UXS6 (UDP-glucuronic acid decarboxylase 6), Arabidopsis thaliana

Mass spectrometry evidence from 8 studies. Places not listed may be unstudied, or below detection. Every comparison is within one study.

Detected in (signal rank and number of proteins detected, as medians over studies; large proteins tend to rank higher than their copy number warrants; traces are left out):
- leaf; no. 1800 of 4000 (2 studies, 1400 to 2100)
- mature pollen; no. 2400 of 3700 (1 study)
- root; no. 4100 of 7800 (2 studies, 2800 to 5400)
- seedling; no. 3900 of 6100 (1 study)

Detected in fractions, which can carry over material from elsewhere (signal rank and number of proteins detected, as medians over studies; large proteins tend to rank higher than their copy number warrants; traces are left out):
- cell suspension culture, soluble fraction; no. 830 of 6000 (1 study)

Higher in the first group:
- nitrogen starvation vs control with nitrogen [Arabidopsis thaliana Col-0 plants]: 4.3× (n=4)
- nitrogen starvation vs control with nitrogen, in atg5 knockout [Arabidopsis thaliana plants]: 3.3× (n=4)
- nitrogen starvation vs control with nitrogen, in atg7 knockout [Arabidopsis thaliana plants]: 4× (n=4)
- nitrogen starvation vs control with nitrogen, in atg8 nine-gene mutant [Arabidopsis thaliana plants]: 2.8× (n=4)